## Gallus gallus SCIN (Scinderin) [Q5ZIV9]

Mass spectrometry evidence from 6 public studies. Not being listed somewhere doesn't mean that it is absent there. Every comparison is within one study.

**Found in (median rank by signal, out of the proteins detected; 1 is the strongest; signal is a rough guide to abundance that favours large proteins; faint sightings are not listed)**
- bursa of Fabricius (Gallus gallus with Reticuloendotheliosis virus) — rank 190 of 5600 (1 study)
- embryonic fibroblasts — rank 320 of 2300 (1 study)
- upper beak epithelium — rank 550 of 1500 (1 study)
- egg tooth — rank 950 of 1400 (1 study)
- midbrain — rank 2400 of 5800 (1 study)

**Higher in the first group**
- day 15 vs day 1 of chondrogenic culture [chondrogenic micromass cultures from chicken embryonic limb bud chondroprogenitor cells]: 52× (n=3)
- day 6 vs day 1 of chondrogenic culture [chondrogenic micromass cultures from chicken embryonic limb bud chondroprogenitor cells]: 23× (n=3)

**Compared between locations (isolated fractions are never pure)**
- egg tooth vs upper beak epithelium [Gallus gallus]: 4.4× lower (n=3)
- migrasomes (collagen) vs cell body [Gallus gallus embryo cells]: 1.6× lower (n=3)
- migrasomes (trypsin) vs cell body [Gallus gallus embryo cells]: 1.6× lower (n=2)